**SAUSA300_2436 – Putative cell wall surface anchor family protein, Staphylococcus aureus [A0A0H2XJV9]**

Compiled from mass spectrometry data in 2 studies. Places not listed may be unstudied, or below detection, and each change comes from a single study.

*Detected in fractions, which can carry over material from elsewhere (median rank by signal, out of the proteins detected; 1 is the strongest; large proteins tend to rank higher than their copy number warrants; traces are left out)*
  cultured cells, culture medium; no. 34 of 950 (2 studies, 27 to 40)

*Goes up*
  xdrA mutant vs wild type, mid-exponential phase (5 h), in secreted proteins (TCA-precipitated culture supernatant) of Staphylococcus aureus USA300 LAC grown in TSB for 5 h: 2.3× (n=3)

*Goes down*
  6 h vs 3 h of growth, in cells of Staphylococcus aureus USA300 LAC grown in TSB: 2.5× (n=4)
  16 h vs 3 h of growth, in cells of Staphylococcus aureus USA300 LAC grown in TSB: 2× (n=4)
  16 h vs 3 h of growth, in secreted proteins from Staphylococcus aureus USA300 LAC cultures grown in TSB: 3.8× (n=4)